== NADH:ubiquinone oxidoreductase subunit A9 (NDUFA9), Oryctolagus cuniculus ==

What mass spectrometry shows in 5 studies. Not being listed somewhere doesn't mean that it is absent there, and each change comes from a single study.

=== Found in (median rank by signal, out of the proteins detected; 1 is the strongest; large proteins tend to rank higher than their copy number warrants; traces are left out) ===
- heart left ventricle	rank 130 of 4300 (1 study)
- liver	rank 370 of 800 (3 studies, 320 to 740)
- liver (Oryctolagus cuniculus with Rabbit haemorrhagic disease virus)	rank 690 of 1200 (1 study)

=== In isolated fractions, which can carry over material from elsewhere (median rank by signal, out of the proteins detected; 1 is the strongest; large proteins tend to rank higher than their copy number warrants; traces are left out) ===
- sperm, membranes	rank 86 of 680 (1 study)